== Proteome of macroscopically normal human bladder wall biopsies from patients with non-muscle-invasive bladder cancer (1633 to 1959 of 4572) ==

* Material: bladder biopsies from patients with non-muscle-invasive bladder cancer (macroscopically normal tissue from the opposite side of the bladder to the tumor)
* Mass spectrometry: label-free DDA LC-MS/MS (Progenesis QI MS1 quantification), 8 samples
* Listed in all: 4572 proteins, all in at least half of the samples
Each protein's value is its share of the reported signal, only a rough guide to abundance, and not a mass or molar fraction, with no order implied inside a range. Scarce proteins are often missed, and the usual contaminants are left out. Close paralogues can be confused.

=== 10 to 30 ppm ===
* ABAT – 4-aminobutyrate aminotransferase, mitochondrial
* ABCD3 – ATP-binding cassette sub-family D member 3
* ABCE1 – ATP-binding cassette sub-family E member 1
* ABHD10 – Palmitoyl-protein thioesterase ABHD10, mitochondrial
* ACAT2 – Acetyl-CoA acetyltransferase, cytosolic
* ACSL5 – Long-chain-fatty-acid--CoA ligase 5
* ADAR – Double-stranded RNA-specific adenosine deaminase
* ADSL – Adenylosuccinate lyase
* AGA – N(4)-(beta-N-acetylglucosaminyl)-L-asparaginase
* AGL – Glycogen debranching enzyme
* AGRN – Agrin
* ALDH18A1 – Delta-1-pyrroline-5-carboxylate synthase
* ALDH3A1 – Aldehyde dehydrogenase, dimeric NADP-preferring
* ALDH3A2 – Aldehyde dehydrogenase family 3 member A2
* ALDH5A1 – Succinate-semialdehyde dehydrogenase, mitochondrial
* ALOX5 – Polyunsaturated fatty acid 5-lipoxygenase
* ALOX5AP – Arachidonate 5-lipoxygenase-activating protein
* ANK1 – Ankyrin-1
* ANO6 – Anoctamin-6
* ANP32B – Acidic leucine-rich nuclear phosphoprotein 32 family member B
* API5 – Apoptosis inhibitor 5
* APOL1 – Apolipoprotein L1
* ARCN1 – Coatomer subunit delta
* ARF5 – ADP-ribosylation factor 5
* ARHGEF7 – Rho guanine nucleotide exchange factor 7
* ARL8A – ADP-ribosylation factor-like protein 8A
* ARL8B – ADP-ribosylation factor-like protein 8B
* ARPC5 – Actin-related protein 2/3 complex subunit 5
* ARPC5L – Actin-related protein 2/3 complex subunit 5-like protein
* ARRB1/ARR3 – Beta-arrestin-1
* ATP6V0D1 – V-type proton ATPase subunit d 1
* ATP6V1H – V-type proton ATPase subunit H
* BCAS1 – Breast carcinoma-amplified sequence 1
* BCKDHB – 2-oxoisovalerate dehydrogenase subunit beta, mitochondrial
* BCL2L13 – Bcl-2-like protein 13
* BCLAF1 – Bcl-2-associated transcription factor 1
* BUB3 – Mitotic checkpoint protein BUB3
* CA3 – Carbonic anhydrase 3
* CAPRIN1 – Caprin-1
* CAV2 – Caveolin-2
* CCS – Copper chaperone for superoxide dismutase
* CD163 – Scavenger receptor cysteine-rich type 1 protein M130
* CD5L – CD5 antigen-like
* CD99 – CD99 antigen
* CDH1 – Cadherin-1
* CDK5RAP3 – CDK5 regulatory subunit-associated protein 3
* CDS2 – Phosphatidate cytidylyltransferase 2
* CISD2 – CDGSH iron-sulfur domain-containing protein 2
* CKMT1A – Creatine kinase U-type, mitochondrial
* CLCA4 – Calcium-activated chloride channel regulator 4
* CLIC6 – Chloride intracellular channel protein 6
* CLTA/TBC1D8B – Clathrin light chain A
* CNIH4 – Protein cornichon homolog 4
* COL28A1 – Collagen alpha-1(XXVIII) chain
* COPS6 – COP9 signalosome complex subunit 6
* CPQ – Carboxypeptidase Q
* CPSF6 – Cleavage and polyadenylation specificity factor subunit 6
* CPT2 – Carnitine O-palmitoyltransferase 2, mitochondrial
* CREG1 – Protein CREG1
* CRK – Adapter molecule crk
* CRYL1 – Lambda-crystallin homolog
* CSNK2B – Casein kinase II subunit beta
* CTSA – Lysosomal protective protein
* CUL1 – Cullin-1
* CYBB/NOX3 – NADPH oxidase 2
* CYGB – Cytoglobin
* DDX42 – ATP-dependent RNA helicase DDX42
* DFFA – DNA fragmentation factor subunit alpha
* DIAPH1 – Protein diaphanous homolog 1
* DKC1 – H/ACA ribonucleoprotein complex subunit DKC1
* DLG1 – Disks large homolog 1
* DNAJA1/SETX/ASB7 – DnaJ homolog subfamily A member 1
* DNAJC5 – DnaJ homolog subfamily C member 5
* DNAJC8 – DnaJ homolog subfamily C member 8
* DNM1 – Dynamin-1
* DUOX2 – Dual oxidase 2
* DYNLT3 – Dynein light chain Tctex-type 3
* ECHDC1 – Ethylmalonyl-CoA decarboxylase
* ECPAS – Proteasome adapter and scaffold protein ECM29
* EFHD1 – EF-hand domain-containing protein D1
* EFTUD2 – 116 kDa U5 small nuclear ribonucleoprotein component
* EIF1AX – Eukaryotic translation initiation factor 1A, X-chromosomal
* EIF3C – Eukaryotic translation initiation factor 3 subunit C
* EIF3G – Eukaryotic translation initiation factor 3 subunit G
* EIF3H – Eukaryotic translation initiation factor 3 subunit H
* EIF3M – Eukaryotic translation initiation factor 3 subunit M
* EIF4G1 – Eukaryotic translation initiation factor 4 gamma 1
* EIF4G2 – Eukaryotic translation initiation factor 4 gamma 2
* ELN – Elastin
* EMD – Emerin
* EML4 – Echinoderm microtubule-associated protein-like 4
* EPB41L1 – Band 4.1-like protein 1
* FAF2 – FAS-associated factor 2
* FAH – Fumarylacetoacetase
* FKBP3 – Peptidyl-prolyl cis-trans isomerase FKBP3
* FKBP5 – Peptidyl-prolyl cis-trans isomerase FKBP5
* FKBP8 – Peptidyl-prolyl cis-trans isomerase FKBP8
* FKBP9P1 – Putative FK506-binding protein 9-like protein
* FNTA – Protein farnesyltransferase/geranylgeranyltransferase type-1 subunit alpha
* FOLR2 – Folate receptor beta
* FUBP3 – Far upstream element-binding protein 3
* GALE – UDP-glucose 4-epimerase
* GAR1 – H/ACA ribonucleoprotein complex subunit 1
* GBP1 – Guanylate-binding protein 1
* GCA – Grancalcin
* GFUS – GDP-L-fucose synthase
* GLB1 – Beta-galactosidase
* GLG1 – Golgi apparatus protein 1
* GLRX – Glutaredoxin-1
* GUSB – Beta-glucuronidase
* HCFC1 – Host cell factor 1
* HDHD2 – Haloacid dehalogenase-like hydrolase domain-containing protein 2
* HDHD5 – Haloacid dehalogenase-like hydrolase domain-containing 5
* HEXA – Beta-hexosaminidase subunit alpha
* HEXIM1 – Protein HEXIM1
* HIBCH – 3-hydroxyisobutyryl-CoA hydrolase, mitochondrial
* HK3 – Hexokinase-3
* HMGCL – Hydroxymethylglutaryl-CoA lyase, mitochondrial
* HSBP1 – Heat shock factor-binding protein 1
* HUWE1 – E3 ubiquitin-protein ligase HUWE1
* IARS1 – Isoleucine--tRNA ligase, cytoplasmic
* IARS2 – Isoleucine--tRNA ligase, mitochondrial
* ICAM1 – Intercellular adhesion molecule 1
* IDH3G – Isocitrate dehydrogenase [NAD] subunit gamma, mitochondrial
* IER3IP1 – Immediate early response 3-interacting protein 1
* IGHV3-48 – Immunoglobulin heavy variable 3-48
* ILVBL – 2-hydroxyacyl-CoA lyase 2
* IMPDH2 – Inosine-5'-monophosphate dehydrogenase 2
* INF2 – Inverted formin-2
* ISOC2 – Isochorismatase domain-containing protein 2
* ISYNA1 – Inositol-3-phosphate synthase 1
* ITGA6 – Integrin alpha-6
* ITGA7 – Integrin alpha-7
* KIF5A – Kinesin heavy chain isoform 5A
* KPNA3 – Importin subunit alpha-4
* LACTB – Serine beta-lactamase-like protein LACTB, mitochondrial
* LEMD2 – LEM domain-containing protein 2
* LGALS4 – Galectin-4
* LRRFIP1 – Leucine-rich repeat flightless-interacting protein 1
* LSM2 – U6 snRNA-associated Sm-like protein LSm2
* LSM7 – U6 snRNA-associated Sm-like protein LSm7
* LTBP1 – Latent-transforming growth factor beta-binding protein 1
* LTBP4 – Latent-transforming growth factor beta-binding protein 4
* M6PR – Cation-dependent mannose-6-phosphate receptor
* MACROD1 – ADP-ribose glycohydrolase MACROD1
* MAN2B1 – Lysosomal alpha-mannosidase
* MAP3K20 – Mitogen-activated protein kinase kinase kinase 20
* MARCKSL1 – MARCKS-related protein
* MAT1A – S-adenosylmethionine synthase isoform type-1
* MAVS – Mitochondrial antiviral-signaling protein
* MCTS1 – Malignant T-cell-amplified sequence 1
* ME1 – NADP-dependent malic enzyme
* MEAK7 – MTOR-associated protein MEAK7
* MESD – LRP chaperone MESD
* MICOS13 – MICOS complex subunit MIC13
* MMP8 – Neutrophil collagenase
* MOB1A – MOB kinase activator 1A
* MOGS – Mannosyl-oligosaccharide glucosidase
* MPI – Mannose-6-phosphate isomerase
* MRC2 – C-type mannose receptor 2
* MRPL12 – Large ribosomal subunit protein bL12m
* MRPS22 – Small ribosomal subunit protein mS22
* MX1 – Interferon-induced GTP-binding protein Mx1
* MYO1D – Unconventional myosin-Id
* NASP – Nuclear autoantigenic sperm protein
* NAT10 – RNA cytidine acetyltransferase
* NCKAP1 – Nck-associated protein 1
* NDUFA8 – NADH dehydrogenase [ubiquinone] 1 alpha subcomplex subunit 8
* NDUFB4 – NADH dehydrogenase [ubiquinone] 1 beta subcomplex subunit 4
* NDUFB8 – NADH dehydrogenase [ubiquinone] 1 beta subcomplex subunit 8, mitochondrial
* NDUFS7 – NADH dehydrogenase [ubiquinone] iron-sulfur protein 7, mitochondrial
* NDUFS8 – NADH dehydrogenase [ubiquinone] iron-sulfur protein 8, mitochondrial
* NMT1 – Glycylpeptide N-tetradecanoyltransferase 1
* NT5C2 – Cytosolic purine 5'-nucleotidase
* NUCB2 – Nucleobindin-2
* NUP205/GRM1 – Nuclear pore complex protein Nup205
* NUP62 – Nuclear pore glycoprotein p62
* OCIAD1 – OCIA domain-containing protein 1
* OPA1 – Dynamin-like GTPase OPA1, mitochondrial
* OXCT1 – Succinyl-CoA:3-ketoacid coenzyme A transferase 1, mitochondrial
* OXSR1 – Serine/threonine-protein kinase OSR1
* PABPN1 – Polyadenylate-binding protein 2
* PADI3 – Protein-arginine deiminase type-3
* PAFAH1B3 – Platelet-activating factor acetylhydrolase IB subunit alpha1
* PBXIP1 – Pre-B-cell leukemia transcription factor-interacting protein 1
* PCCB – Propionyl-CoA carboxylase beta chain, mitochondrial
* PCNA – Proliferating cell nuclear antigen
* PDIA5 – Protein disulfide-isomerase A5
* PECAM1 – Platelet endothelial cell adhesion molecule
* PEF1 – Peflin
* PFDN2 – Prefoldin subunit 2
* PFDN5 – Prefoldin subunit 5
* PI16 – Peptidase inhibitor 16
* PIR – Pirin
* PLCD3 – 1-phosphatidylinositol 4,5-bisphosphate phosphodiesterase delta-3
* PLIN4 – Perilipin-4
* PLPBP – Pyridoxal phosphate homeostasis protein
* PLPP1 – Phospholipid phosphatase 1
* PLPP3 – Phospholipid phosphatase 3
* PODN – Podocan
* POGLUT3 – Protein O-glucosyltransferase 3
* PPIF – Peptidyl-prolyl cis-trans isomerase F, mitochondrial
* PPM1A – Protein phosphatase 1A
* PPP3CA – Protein phosphatase 3 catalytic subunit alpha
* PPP3R1 – Calcineurin subunit B type 1
* PPP4C – Serine/threonine-protein phosphatase 4 catalytic subunit
* PPP5C – Serine/threonine-protein phosphatase 5
* PRG3 – Proteoglycan 3
* PRKG1 – cGMP-dependent protein kinase 1
* PRKRA – Interferon-inducible double-stranded RNA-dependent protein kinase activator A
* PRPSAP1 – Phosphoribosyl pyrophosphate synthase-associated protein 1
* PRRC1 – Protein PRRC1
* PRTN3 – Myeloblastin
* PSMB6/VMO1 – Proteasome subunit beta type-6
* PSMB7 – Proteasome subunit beta type-7
* PSMB9 – Proteasome subunit beta type-9
* PSMD10 – 26S proteasome non-ATPase regulatory subunit 10
* PSMD5 – 26S proteasome non-ATPase regulatory subunit 5
* PSMD9 – 26S proteasome non-ATPase regulatory subunit 9
* PTBP3 – Polypyrimidine tract-binding protein 3
* PTGS2 – Prostaglandin G/H synthase 2
* PTPN6 – Tyrosine-protein phosphatase non-receptor type 6
* PYGM – Glycogen phosphorylase, muscle form
* RAB35 – Ras-related protein Rab-35
* RCC2 – Protein RCC2
* RCN2 – Reticulocalbin-2
* RCN3 – Reticulocalbin-3
* RECQL/BLM – ATP-dependent DNA helicase Q1
* RER1 – Protein RER1
* REXO2 – Oligoribonuclease, mitochondrial
* RNPS1 – RNA-binding protein with serine-rich domain 1
* ROCK1/RASEF – Rho-associated protein kinase 1
* RPE – Ribulose-phosphate 3-epimerase
* RPL10L – Ribosomal protein uL16-like
* RPL13A – Large ribosomal subunit protein uL13
* RPL26L1 – Ribosomal protein uL24-like
* RPL28 – Large ribosomal subunit protein eL28
* RPS15 – Small ribosomal subunit protein uS19
* SACM1L – Phosphatidylinositol-3-phosphatase SAC1
* SAMM50 – Sorting and assembly machinery component 50 homolog
* SAR1B – Small COPII coat GTPase SAR1B
* SARNP – SAP domain-containing ribonucleoprotein
* SCAMP2 – Secretory carrier-associated membrane protein 2
* SCIN – Scinderin
* SCRN2 – Secernin-2
* SDC1 – Syndecan-1
* SDHC – Succinate dehydrogenase cytochrome b560 subunit, mitochondrial
* SEC23IP – SEC23-interacting protein
* SEC61B – Protein transport protein Sec61 subunit beta
* SEPHS1 – Selenide, water dikinase 1
* SERPINA7 – Thyroxine-binding globulin
* SF1 – Splicing factor 1
* SH3GL1 – Endophilin-A2
* SH3GLB2 – Endophilin-B2
* SH3KBP1 – SH3 domain-containing kinase-binding protein 1
* SHMT2 – Serine hydroxymethyltransferase, mitochondrial
* SLC25A13 – Electrogenic aspartate/glutamate antiporter SLC25A13, mitochondrial
* SLC2A14 – Solute carrier family 2, facilitated glucose transporter member 14
* SLC44A2 – Choline transporter-like protein 2
* SLK – STE20-like serine/threonine-protein kinase
* SMAP – Small acidic protein
* SMARCC2 – SWI/SNF complex subunit SMARCC2
* SMC3 – Structural maintenance of chromosomes protein 3
* SMS – Spermine synthase
* SNAP23 – Synaptosomal-associated protein 23
* SNRNP200 – U5 small nuclear ribonucleoprotein 200 kDa helicase
* SNRNP40 – U5 small nuclear ribonucleoprotein 40 kDa protein
* SNRNP70 – U1 small nuclear ribonucleoprotein 70 kDa
* SNRPA1 – U2 small nuclear ribonucleoprotein A'
* SNX5 – Sorting nexin-5
* SON – Protein SON
* SORBS3 – Vinexin
* SPCS3 – Signal peptidase complex subunit 3
* SPTB – Spectrin beta chain, erythrocytic
* SRC – Proto-oncogene tyrosine-protein kinase Src
* SRP68 – Signal recognition particle subunit SRP68
* SRPRA/MTMR11 – Signal recognition particle receptor subunit alpha
* STAT6 – Signal transducer and activator of transcription 6
* STING1 – Stimulator of interferon genes protein
* STK26 – Serine/threonine-protein kinase 26
* STK39 – STE20/SPS1-related proline-alanine-rich protein kinase
* SUN1 – SUN domain-containing protein 1
* SUPT16H – FACT complex subunit SPT16
* SYNGR2 – Synaptogyrin-2
* SYNPO – Synaptopodin
* TAP2 – Antigen peptide transporter 2
* TAPBP – Tapasin
* TECR – Very-long-chain enoyl-CoA reductase
* TFAM – Transcription factor A, mitochondrial
* THUMPD1 – THUMP domain-containing protein 1
* TJP2 – Tight junction protein 2
* TKFC – Triokinase/FMN cyclase
* TMEM119 – Transmembrane protein 119
* TMX1 – Thioredoxin-related transmembrane protein 1
* TNS3 – Tensin-3
* TOMM40 – Mitochondrial import receptor subunit TOM40 homolog
* TOP1 – DNA topoisomerase 1
* TOP2B – DNA topoisomerase 2-beta
* TPPP3 – Tubulin polymerization-promoting protein family member 3
* TRIM25 – E3 ubiquitin/ISG15 ligase TRIM25
* TRIP6 – Thyroid receptor-interacting protein 6
* TRMT112 – Multifunctional methyltransferase subunit TRM112-like protein
* TRNT1 – CCA tRNA nucleotidyltransferase 1, mitochondrial
* TSG101 – Tumor susceptibility gene 101 protein
* TSPO – Translocator protein
* TTLL12 – Tubulin--tyrosine ligase-like protein 12
* TUBG1 – Tubulin gamma-1 chain
* UBE2K – Ubiquitin-conjugating enzyme E2 K
* UBE2M – NEDD8-conjugating enzyme Ubc12
* UBQLN1 – Ubiquilin-1
* UBXN6 – UBX domain-containing protein 6
* UFL1 – E3 UFM1-protein ligase 1
* UGT1A10 – UDP-glucuronosyltransferase 1A10
* UNC45A – Protein unc-45 homolog A
* UPK3BL1 – Uroplakin-3b-like protein 1
* UQCRH – Cytochrome b-c1 complex subunit 6, mitochondrial
* UQCRQ – Cytochrome b-c1 complex subunit 8
* USP7 – Ubiquitin carboxyl-terminal hydrolase 7
* VBP1 – Prefoldin subunit 3
* VILL – Villin-like protein
* VPS4B – Vacuolar protein sorting-associated protein 4B
* VTA1 – Vacuolar protein sorting-associated protein VTA1 homolog
* WASF2 – Actin-binding protein WASF2
* WTAP – Pre-mRNA-splicing regulator WTAP
* XRN2 – 5'-3' exoribonuclease 2
* YAP1 – Transcriptional coactivator YAP1
* ZMPSTE24 – CAAX prenyl protease 1 homolog